Bos taurus C7 (Complement component C7) [Q29RQ1]

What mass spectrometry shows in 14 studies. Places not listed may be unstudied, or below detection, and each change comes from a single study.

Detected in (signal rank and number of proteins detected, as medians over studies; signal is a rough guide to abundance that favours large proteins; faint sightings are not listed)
- blood serum — rank 64 of 400 (1 study)
- milk (Bos mutus with Bos taurus) — rank 72 of 410 (1 study)
- milk — rank 97 of 410 (2 studies, 95 to 99)
- cottage cheese (microbial community with Bos taurus) — rank 140 of 700 (1 study)
- Brie cheese (microbial community with Bos taurus) — rank 210 of 1400 (1 study)
- kefir (microbial community with Bos taurus) — rank 110 of 390 (1 study)
- blood plasma — rank 88 of 220 (2 studies, 84 to 93)
- yogurt (microbial community with Bos taurus) — rank 230 of 580 (1 study)
- vitreous humor — rank 510 of 1200 (1 study)
- kidney — rank 1500 of 5200 (1 study)
- submandibular gland — rank 1600 of 3100 (1 study)
- anterior pituitary — rank 2000 of 3800 (1 study)
- testis — rank 2300 of 4400 (1 study)

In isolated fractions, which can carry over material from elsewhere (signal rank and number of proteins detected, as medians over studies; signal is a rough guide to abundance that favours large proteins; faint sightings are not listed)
- fetal bovine serum, small extracellular vesicles — rank 25 of 800 (1 study)
- blood serum, filter-retained particles — rank 150 of 1100 (1 study)
- infant formula, extracellular vesicles — rank 140 of 480 (1 study)
- ovarian medulla, decellularized extracellular matrix — rank 440 of 2200 (1 study)

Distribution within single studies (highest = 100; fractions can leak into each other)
- ovarian medulla decellularized extracellular matrix 100, ovarian cortex decellularized extracellular matrix 65, endometrium decellularized extracellular matrix 54, oviduct decellularized extracellular matrix 44

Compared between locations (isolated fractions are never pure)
- ovarian cortex vs ovarian medulla [Bos taurus decellularized extracellular matrix]: 1.5-fold lower (n=10)